Mesocricetus auratus Ctnnd1 – Catenin delta-1 isoform X12 [A0A3Q0D0A7]

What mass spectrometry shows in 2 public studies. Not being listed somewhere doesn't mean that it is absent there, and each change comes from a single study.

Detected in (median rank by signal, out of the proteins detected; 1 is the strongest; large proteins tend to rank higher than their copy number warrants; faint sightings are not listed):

• inferior colliculus: no. 2000 of 5000 (1 study)
• BHK-21 cells: no. 4400 of 7000 (1 study)

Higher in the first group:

• hamster BHK-21 fibroblast cells; 4 °C cold exposure vs 37 °C: 1.3-fold (n=4)